# TG 20:1_34:1

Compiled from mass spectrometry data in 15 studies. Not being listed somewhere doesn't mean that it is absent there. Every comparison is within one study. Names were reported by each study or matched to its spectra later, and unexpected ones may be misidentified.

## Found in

* blood plasma (Homo sapiens) — 4 studies
* blood plasma (Mus musculus) — 2 studies
* blood serum (Homo sapiens) — 1 study
* umbilical cord blood plasma (Homo sapiens) — 1 study
* MCF-7 cells (Homo sapiens) — 1 study
* T-47D cells (Homo sapiens) — 1 study
* feces (Homo sapiens) — 1 study
* A549 cells (Homo sapiens) — 1 study
* bone marrow-derived macrophages (Mus musculus) — 1 study
* liver (Mus musculus) — 1 study
* white adipose tissue (Myotis lucifugus) — 1 study
* liver (Rattus norvegicus) — 1 study

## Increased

* bone marrow-derived macrophages from male C57BL/6J mice | acetylated LDL preload vs untreated | 3.7-fold (n=4)
* bone marrow-derived macrophages from male C57BL/6J mice | TLR2 ligand (48 h) vs untreated | 2.8-fold (n=4)
* bone marrow-derived macrophages from male C57BL/6J mice | TLR3 ligand (48 h) vs untreated | 19-fold (n=4)
* bone marrow-derived macrophages from male C57BL/6J mice | TLR4 ligand (48 h) vs untreated | 32-fold (n=4); this study has 7 more such comparisons
* bone marrow-derived macrophages differentiated in culture from C57BL/6J mice | TLR3 ligand (24 h) vs untreated | 2.2-fold (n=4)
* bone marrow-derived macrophages differentiated in culture from C57BL/6J mice | TLR4 ligand (24 h) vs untreated | 2-fold (n=4)
* bone marrow-derived macrophages differentiated in culture from C57BL/6J mice | TLR2 ligand (48 h) vs untreated | 3.3-fold (n=4)
* bone marrow-derived macrophages differentiated in culture from C57BL/6J mice | TLR3 ligand (48 h) vs untreated | 9.6-fold (n=4); this study has 3 more such comparisons
* bone marrow-derived macrophages from C57BL/6J mice | TLR2 ligand (48 h) vs untreated, wild type | 4.4-fold (n=4)
* bone marrow-derived macrophages from C57BL/6J mice | TLR3 ligand (48 h) vs untreated, wild type | 7.9-fold (n=3)
* bone marrow-derived macrophages from C57BL/6J mice | TLR4 ligand (48 h) vs untreated, wild type | 12-fold (n=4)
* bone marrow-derived macrophages from C57BL/6J mice | TLR2 ligand (48 h) vs untreated, TRIF knockout | 3.8-fold (n=4); this study has 2 more such comparisons
* bone marrow-derived macrophages from C57BL/6J mice | TLR2 ligand (48 h) vs untreated | 3.7-fold (n=4)
* bone marrow-derived macrophages from C57BL/6J mice | TLR3 ligand (48 h) vs untreated | 22-fold (n=4)
* bone marrow-derived macrophages from C57BL/6J mice | TLR4 ligand (48 h) vs untreated | 14-fold (n=4)
* bone marrow-derived macrophages from C57BL/6J mice | TLR7 ligand (48 h) vs untreated | 12-fold (n=4); this study has 2 more such comparisons
* bone marrow-derived macrophages from C57BL/6J mice, wild-type | interferon-gamma vs untreated | 2.1-fold (n=4)
* bone marrow-derived macrophages from C57BL/6J mice, wild-type | TLR3 ligand vs untreated | 6.2-fold (n=4)
* bone marrow-derived macrophages from C57BL/6J mice, wild-type | TLR4 ligand vs untreated | 4.6-fold (n=4)
* bone marrow-derived macrophages from C57BL/6J mice, wild-type | TLR4 ligand plus interferon-gamma vs untreated | 5.7-fold (n=4); this study has 3 more such comparisons
* liver of adult male mice | chronic 10% CCl4 vs olive oil control | 2.3-fold (n=6)
* human MCF-7 breast cancer cells | palbociclib (200 nM, 7 days) vs DMSO | 2-fold (n=4)
* human MCF-7 breast cancer cells | giredestrant plus palbociclib (7 days) vs DMSO | 2.4-fold (n=4)

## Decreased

* human MCF-7 breast cancer cells | giredestrant (14 days) vs DMSO | 2-fold (n=4)
* human T-47D breast cancer cells | giredestrant (1 nM, 7 days) vs DMSO | 2.2-fold (n=4)
* human T-47D breast cancer cells | giredestrant plus palbociclib (7 days) vs DMSO | 5-fold (n=4)